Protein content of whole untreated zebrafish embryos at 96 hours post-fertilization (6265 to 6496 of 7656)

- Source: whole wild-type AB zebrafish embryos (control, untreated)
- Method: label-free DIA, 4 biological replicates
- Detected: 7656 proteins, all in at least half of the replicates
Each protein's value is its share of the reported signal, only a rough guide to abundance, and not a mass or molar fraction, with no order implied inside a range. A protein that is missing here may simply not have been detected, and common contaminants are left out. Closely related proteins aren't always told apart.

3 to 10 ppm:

| gene name | protein id | description |
| --- | --- | --- |
| abcb5 | F1R7A8 | ABC transporter B family member 5 |
| abcd1 | F1RBC8 | ATP-binding cassette sub-family D member 1 |
| abcg2c | A0A8M2B3F2 | ATP-binding cassette, sub-family G (WHITE), member 2c isoform X1 |
| abhd17ab | E7FGL4 | Abhydrolase domain-containing 17A, depalmitoylase b |
| afap1 | A0A8M2B299 | Actin filament-associated protein 1 isoform X1 |
| ago3 | A3KPK0 | Protein argonaute-3 |
| agpat9l | A3KGT9 | Glycerol-3-phosphate acyltransferase 3-like |
| anapc5 | A0A8M1PFK7 | Anaphase-promoting complex subunit 5 |
| ano10 | Q4V8U5 | Anoctamin-10 |
| arhgef18b | A0A8N7TD86 | Rho guanine nucleotide exchange factor 18 isoform X1 |
| arhgef7a | A0A8M9Q4K4 | Rho guanine nucleotide exchange factor 7 isoform X1 |
| asf1ba | Q6NYY4 | Histone chaperone asf1b-A |
| atp11c | A0A8M3AS49 | Phospholipid-transporting ATPase |
| atp8a2 | X1WCP3 | Phospholipid-transporting ATPase |
| atp9a | A0A8M2BLD9 | Phospholipid-transporting ATPase |
| baiap2l1 | E7F8C7 | BAI1-associated protein 2-like 1 isoform X1 |
| bicd2 | X1WDT9 | Bicaudal D homolog 2 (Drosophila) |
| bnip2 | F1QHC0 | BCL2-interacting protein 2 |
| brox | A3KQV2 | BRO1 domain-containing protein BROX |
| cb268 | Q1L876 | rRNA biogenesis protein RRP36 |
| cb679 | Q6DH77 | Polysaccharide biosynthesis domain-containing 1 |
| cd248b | E9QBZ7 | CD248 molecule, endosialin b |
| cdh5 | Q68SP4 | Cadherin-5 |
| chia.5 | B7ZVM0 | chitinase |
| ciao1 | Q6P0D9 | Probable cytosolic iron-sulfur protein assembly protein ciao1 |
| cldn11 | A4QNU3 | Claudin 11b |
| clpb | A0A8M3AT32 | Caseinolytic peptidase B protein homolog |
| cobl | E7F568 | Protein cordon-bleu |
| col15a1b | A0A8M3APP4 | Collagen alpha-1(XV) chain isoform X1 |
| cox7a2 | Q504B4 | Cytochrome c oxidase subunit 7A2a |
| cpeb4b | A0A0G2KYC0 | Cytoplasmic polyadenylation element-binding protein 4 |
| crtc1b | A0A8M9QLT1 | Phosphodiesterase |
| ctdp1 | Q6DRN5 | RNA polymerase II subunit A C-terminal domain phosphatase |
| ctdsplb | A0A8M2BAS3 | protein-serine/threonine phosphatase |
| cytl1 | A0A8M9QP88 | Cytokine-like protein 1 |
| daxx | A0A8M2B6F2 | Death domain-associated protein 6 |
| ddhd1 | Q5VSC8 | DDHD domain-containing 1b |
| dna2 | A0A8M9PSF9 | DNA replication ATP-dependent helicase/nuclease |
| dnajb12 | Q7SXR2 | DnaJ (Hsp40) homolog, subfamily B, member 12 |
| dnase1l3 | F1QBE2 | Deoxyribonuclease |
| dnttip2 | A0A8N7UZA2 | Deoxynucleotidyltransferase terminal-interacting protein 2 |
| eIF4E2B | Q6PBU4 | Eukaryotic translation initiation factor 4E class II 2B |
| epn1b | B3DIW6 | Uncharacterized protein LOC792915 |
| ero1b | A0A8M2BK75 | ERO1-like protein beta isoform X1 |
| esrp1 | A1L1G1 | Epithelial splicing regulatory protein 1 |
| evlb | A0A8M9PH72 | Ena/VASP-like protein isoform X1 |
| fam234a | A0A8M1PZ20 | Family with sequence similarity 234 member A |
| fam65a | A0A8M9PM75 | Protein FAM65A isoform X1 |
| fb51b08 | Q567Y3 | Stx6 protein |
| fb51d07 | B8A4C9 | Cystatin C (amyloid angiopathy and cerebral hemorrhage) |
| fb72h01 | Q7ZYW0 | Ribonucleoside-diphosphate reductase subunit M2 B |
| fb75g07 | A0A0R4INE3 | Prolyl 3-hydroxylase family member 4 (inactive) |
| fb82d02 | A0A8M2BEC0 | Lamina-associated polypeptide 1B isoform 1 |
| fc21b12 | A5D6U5 | Alpha-taxilin |
| fc50h08 | Q6DBU2 | GPALPP motifs-containing protein 1 |
| fk47c09 | B3DJA6 | Cytochrome c oxidase subunit 7B |
| g9a | A8TT22 | Euchromatic histone lysine N-mthyltransferase EHMT2/G9a |
| grip1 | A0A8M3ARI0 | Glutamate receptor-interacting protein 1 isoform X1 |
| gtpbp10 | Q6DHF7 | GTP-binding protein 10 |
| hdhd2 | Q5BJJ5 | Haloacid dehalogenase-like hydrolase domain-containing protein 2 |
| hectd4 | A0A8M3B4L0 | Probable E3 ubiquitin-protein ligase HECTD4 isoform X1 |
| herc1 | A0A8M3BB18 | Probable E3 ubiquitin-protein ligase HERC1 isoform X1 |
| HS2st1 | A1L1P8 | Heparan sulfate 2-O-sulfotransferase 1 |
| im:6895766 | Q32LQ2 | M-AAA protease-interacting protein 1, mitochondrial |
| im:6911600 | A0A0G2L677 | Large ribosomal subunit protein bL33m |
| im:7136628 | A8E7N7 | Pogo transposable element-derived with ZNF domain a |
| im:7137789 | A5PLB0 | Abasic site processing protein HMCES |
| im:7139060 | A0A0R4ITL8 | FUN14 domain-containing protein 2 isoform X1 |
| im:7147486 | E7F453 | Im:7147486 |
| im:7158513 | E7FCQ8 | Mediator of RNA polymerase II transcription subunit 13 |
| inpp5jb | A0A8M1RLT2 | Phosphatidylinositol 4,5-bisphosphate 5-phosphatase A |
| ints5 | A0A0R4IY96 | Integrator complex subunit 5 |
| itcha | U6C7R6 | E3 ubiquitin-protein ligase |
| jmjd6 | Q6PFM0 | Bifunctional arginine demethylase and lysyl-hydroxylase JMJD6 |
| kank2 | X1WE18 | KN motif and ankyrin repeat domain-containing protein 2 |
| kank4 | A0A8M2BDE3 | KN motif and ankyrin repeat domain-containing protein 4 isoform X1 |
| kcnc3a | A0A8M9P777 | Potassium voltage-gated channel subfamily C member 3 isoform X1 |
| kdm6a | F1Q597 | [histone H3]-trimethyl-L-lysine(27) demethylase |
| khnyn | F1QVW5 | KH and NYN domain-containing |
| kmt2ba | A0A8N7TDQ0 | [histone H3]-lysine(4) N-methyltransferase |
| kmt2e | A0A8M9Q6C7 | Histone-lysine N-methyltransferase 2E isoform X1 |
| lamtor3 | Q503S6 | Ragulator complex protein LAMTOR3 |
| lass2 | Q90YY7 | Ceramide synthase 2a |
| lcor | A0A8M9PW25 | Ligand-dependent corepressor |
| lgals8a | X1WD11 | Galectin |
| LOC100332592 | A0A8M1REL7 | Transporter |
| LOC100535278 | A0A8M3B8A2 | Collagen alpha-6(VI) chain |
| LOC101882060 | A0A8M9Q295 | Protein NLRC3-like |
| LOC101885873 | A0A8M2B8J8 | Protein NLRC3-like |
| LOC101886033 | A0A8M2BL55 | Galectin |
| LOC103909792 | A0A8M6Z4R6 | HECT-type E3 ubiquitin transferase |
| LOC562073 | B3DJC8 | Extracellular matrix protein 2-like precursor |
| LOC796916 | B3DGL3 | Similar to CG18255-PA |
| loxl3b | B8A4W9 | Lysyl oxidase homolog 3B |
| man1b1 | A5WWD5 | alpha-1,2-Mannosidase |
| map4k3a | A0A8M3B704 | non-specific serine/threonine protein kinase |
| mettl16 | Q6DC64 | RNA N(6)-adenosine-methyltransferase mettl16 |
| mllt10 | A0A8M6YVP0 | Protein AF-10 isoform X1 |
| mrps24 | Q502C1 | Small ribosomal subunit protein uS3m |
| mt-nd2 | Q9MIY9 | NADH-ubiquinone oxidoreductase chain 2 |
| mustn1b | A0A8M1NX89 | Musculoskeletal embryonic nuclear protein 1 |
| myo5b | A0A8M9P3E4 | Unconventional myosin-Vb isoform X2 |
| mzt2 | Q6DC17 | Mitotic-spindle organizing protein 2 |
| ndrg1l | F1R8D1 | N-myc downstream-regulated 1b |
| ndufa3 | A0A8M1N1B6 | NADH dehydrogenase [ubiquinone] 1 alpha subcomplex subunit 3 |
| nf1a | A0A8M9PLQ0 | Neurofibromin isoform X1 |
| nherf1b | A0A8M2BLP8 | Na(+)/H(+) exchange regulatory cofactor NHE-RF |
| nlrx1 | E7FDW7 | NLR family member X1 |
| nol8 | A0A8M2BLC0 | Nucleolar protein 8 isoform X1 |
| nrbp2a | A0A8M1QKH0 | Nuclear receptor-binding protein 2 isoform X1 |
| nsrp1 | Q568R1 | Nuclear speckle splicing regulatory protein 1 |
| obsl1a | A0A8M2BDK6 | Obscurin-like protein 1 isoform X1 |
| ostc | Q7ZWJ3 | Oligosaccharyltransferase complex subunit ostc |
| pam16 | Q6PBL0 | Mitochondrial import inner membrane translocase subunit tim16 |
| papd5 | A0A1D6UPT1 | Non-canonical poly(A) RNA polymerase PAPD5 |
| pdk3a | A0A2R8QMA3 | Protein-serine/threonine kinase |
| pecam1 | F1R1B9 | Platelet endothelial cell adhesion molecule isoform X1 |
| pfkfb4 | F6NXI0 | 6-phosphofructo-2-kinase/fructose-2, 6-bisphosphatase 4 isoform X1 |
| phf12b | A0A2R8RZL6 | PHD finger protein 12 |
| phyhd1 | Q5U3U0 | Phytanoyl-CoA dioxygenase domain-containing protein 1 |
| pla2g4a | P50392 | Cytosolic phospholipase A2 |
| pmt | A0A8M9QB56 | Phosphoethanolamine methyltransferase isoform X1 |
| polr2d | A0A8M1N062 | DNA-directed RNA polymerase II subunit RPB4 |
| polr2h | Q568H8 | DNA-directed RNA polymerases I, II, and III subunit RPABC3 |
| ppp1r37 | Q1L994 | Protein phosphatase 1 regulatory subunit 37 |
| psd3l | A0A8M9PTT3 | PH and SEC7 domain-containing protein 3 |
| pwwp2a | A0A8N7T7B9 | PWWP domain-containing protein 2A isoform X1 |
| qtrt2 | Q7ZVJ6 | Queuine tRNA-ribosyltransferase accessory subunit 2 |
| rab8bb | A5PLC7 | RAB8B, member RAS oncogene family |
| rdh1l | Q6PBR3 | Dehydrogenase/reductase (SDR family) member 9 |
| rfx1b | A0A8M9QBM6 | MHC class II regulatory factor RFX1 isoform X1 |
| robo2 | A0A8M9Q0I3 | Roundabout homolog 2 isoform X1 |
| rpp40l | Q6IQM3 | Ribonuclease P 40 subunit like |
| rprd2b | A0A8N7TCS9 | Regulation of nuclear pre-mRNA domain-containing protein 2 |
| rufy1 | E7FE23 | RUN and FYVE domain-containing 1 |
| s1pr1 | Q9DDK4 | Sphingosine 1-phosphate receptor 1 |
| samd4b | A0A8M9PIX7 | Protein Smaug homolog 2 |
| sept4a | Q32LU3 | Septin-4 isoform X1 |
| setd6 | Q803K4 | N-lysine methyltransferase setd6 |
| setdb1a | Q1L8U8 | Histone-lysine N-methyltransferase SETDB1-A |
| sfxn4 | A8E7G5 | Sideroflexin-4 |
| sgpp1a | F1QK11 | Si:ch211-212g7.6 |
| sh2d3a | A0A8M1RHS3 | Breast cancer anti-estrogen resistance protein 3-like isoform X1 |
| si:ch1073-89b12.1 | X1WFM8 | EPS8-like 2 |
| si:ch211-105d11.2 | Q1MTD4 | Uncharacterized protein C18orf19 homolog A |
| si:ch211-126j24.1 | A0A8M3ANA9 | Phosphofurin acidic cluster sorting protein 2 isoform X1 |
| si:ch211-12h2.6 | A3KQB8 | Novel galactose binding lectin domain containing protein |
| si:ch211-195b21.5 | A0A8M9Q6L6 | Uncharacterized protein si:ch211-195b21.5 |
| si:ch211-287b5.1 | A0A8M6Z2H2 | Syndetin isoform X1 |
| si:dkey-105h12.2 | A0A8M1PZW5 | Alpha-2-macroglobulin-like |
| si:dkey-151g10.3 | A0A8M9PTI7 | non-specific serine/threonine protein kinase |
| si:dkey-15f17.8 | B8A4F2 | Histidine protein methyltransferase 1 homolog |
| si:dkey-174n20.1 | A0A8M2BCK6 | Uncharacterized protein LOC796174 isoform X1 |
| si:dkey-183c16.5 | F1REL9 | Laminin, beta 1b |
| si:dkey-193c22.4 | A5PMM5 | Sorting nexin |
| si:dkey-205h13.2 | A0A8N7UV68 | Mucin-5AC |
| si:dkey-222b8.2 | Q1L8R9 | SNARE-associated protein Snapin |
| si:dkey-256h2.1 | F1Q727 | Si:dkey-256h2.1 |
| si:dkey-280e21.3 | A0A2Z6I959 | Shootin-1 |
| si:dkey-44g23.7 | A7MD59 | Heme oxygenase |
| si:dkey-5i22.5 | B0S8H2 | Histone deacetylase complex subunit SAP130 |
| si:dkey-6n6.7 | Q1LYM7 | Si:dkey-6n6.7 protein |
| si:dkey-7a20.6 | Q8JFT6 | SPRY domain-containing protein 7 |
| si:dkey-8k3.2 | A0A8M1Q1D0 | Complement C4-B |
| si:dkeyp-110a12.4 | E7F822 | Alpha-tectorin-like |
| si:dkeyp-39e9.2 | Q1L8B0 | Sorting nexin 27a |
| si:dkeyp-9d4.3 | A0A8M3AXR1 | Caskin-1 isoform X1 |
| si:rp71-57j15.4 | B3DIT9 | Protein-serine/threonine kinase |
| sirt1 | E7F8W3 | NAD-dependent protein deacetylase sirtuin-1 isoform X1 |
| slc8a2b | A0A8M3AIS0 | Sodium/calcium exchanger 2 isoform X1 |
| smad4a | A0A8M6Z2Y5 | Mothers against decapentaplegic homolog |
| smc1b | A0A8M3AP39 | Structural maintenance of chromosomes protein |
| smpd1 | A0A8M1P933 | Sphingomyelin phosphodiesterase |
| smtnb | A0A8M9QEZ1 | Smoothelin isoform X1 |
| sorbs1 | A0A8M9QK79 | Sorbin and SH3 domain-containing protein 1 isoform X1 |
| sox2 | Q6P0E1 | Transcription factor Sox-2 |
| strada | A0A8M9P4U0 | STE20-related kinase adapter protein alpha isoform X1 |
| susd5 | A0A8M3ASV6 | Sushi domain-containing 5 |
| svilb | A0A8M9PB08 | supervillin |
| sypl2b | A0A8M6Z851 | Synaptophysin-like 2b isoform X1 |
| taok1b | A0A0R4IP53 | Serine/threonine-protein kinase TAO1 |
| tbx2b | Q7ZTU9 | T-box transcription factor TBX2b |
| tead3b | A0A8M2BDI0 | Transcriptional enhancer factor TEF-5 isoform X2 |
| tgm1 | A0A8M3AV10 | Protein-glutamine gamma-glutamyltransferase K |
| thsd7aa | A7MBS7 | Thrombospondin type-1 domain-containing protein 7A |
| tmem131l | A0A8N7UVD8 | Transmembrane protein 131-like isoform X1 |
| tmlhe | E7F0M9 | Trimethyllysine dioxygenase, mitochondrial |
| Tnk1bp1 | G1EIL6 | Tankyrase 1 binding protein 1 |
| tox2 | A0A8M6Z117 | TOX high mobility group box family member 2 isoform X1 |
| trpt1 | Q5EAR5 | tRNA 2'-phosphotransferase 1 |
| tsc22d1 | A0A8M1P8T9 | TSC22 domain family protein 1 isoform 1 |
| vezf1a | E7F042 | Vascular endothelial zinc finger 1 isoform X1 |
| wu:fb65b05 | B0S6V7 | Phosphatidylinositol 3-kinase regulatory subunit alpha |
| wu:fb93b01 | Q7ZVV4 | General transcription factor IIH subunit |
| wu:fc33h03 | A0A2R8QKX7 | Motile sperm domain-containing 2 |
| wu:fc43c03 | Q1LVD9 | Tmem115 protein |
| wu:fc78g09 | Q66I23 | Transforming growth factor beta |
| wu:fc96g04 | F1QJ20 | rRNA adenine N(6)-methyltransferase |
| wu:fd36a03 | Q6DBV9 | peptidylprolyl isomerase |
| zbtb14 | Q7SYJ3 | Zgc:66442 |
| zc3h7 | Q7ZUL0 | Zinc finger CCCH domain-containing protein 7A |
| zdhhc18a | E7FH11 | Palmitoyltransferase ZDHHC18-A |
| zdhhc5a | Q2THW0 | Palmitoyltransferase ZDHHC5-A |
| zgc:100859 | Q6DC38 | BAG family molecular chaperone regulator 3 |
| zgc:101062 | Q66JN9 | diphosphoinositol-polyphosphate diphosphatase |
| zgc:103624 | F1QWU4 | Myosin, light chain 6, alkali, smooth muscle and non-muscle |
| zgc:109885 | Q4KMK1 | Elongation factor 1-alpha |
| zgc:110189 | Q5BJK2 | Ribonuclease P protein subunit p30 |
| zgc:110199 | A9JT04 | Cystathionine beta-synthase |
| zgc:112532 | Q566R8 | Heat shock protein beta-2 |
| zgc:152881 | Q08BR9 | Protein phosphatase 1 regulatory subunit 12C |
| zgc:153107 | Q08CG5 | Geranylgeranyl transferase type-2 subunit alpha |
| zgc:153633 | Q08C46 | Epimerase family protein SDR39U1 |
| zgc:153990 | Q1LYD1 | Uncharacterized protein LOC768125 |
| zgc:162933 | A4QP65 | Tprg1 protein |
| zgc:172149 | E7F1E3 | ATP-binding cassette, sub-family B (MDR/TAP), member 4 |
| zgc:63702 | Q6PGW8 | arginine--tRNA ligase |
| zgc:63762 | A2BGL0 | polynucleotide adenylyltransferase |
| zgc:64079 | Q7T361 | Stx8 protein |
| zgc:65820 | Q6PH38 | E2F-associated phosphoprotein |
| zgc:66100 | Q6PH60 | AMME syndrome candidate gene 1 protein |
| zgc:73049 | Q6PC92 | ADP ribosylation factor-like GTPase 3, like 1 |
| zgc:76867 | Q6NYN4 | RalA-binding protein 1 |
| zgc:77874 | Q6P5J2 | Complement component 8, gamma polypeptide |
| zgc:86643 | Q6IQR8 | Hypoxanthine phosphoribosyltransferase |
| zgc:86870 | Q6DI10 | 52 kDa repressor of the inhibitor of the protein kinase |
| zgc:91983 | Q504D9 | Chitobiase, di-N-acetyl |
| zgc:92185 | Q6DHP7 | Guanylate binding protein 1 isoform X1 |
| zgc:92701 | Q6DH03 | Tumor suppressor candidate 2 |
| znf704 | Q1LY51 | Zinc finger protein 704 |
| zp22 | Q6DGQ9 | PRA1 family protein |
| [g]3 | Q90Z40 | Guanine nucleotide-binding protein subunit gamma |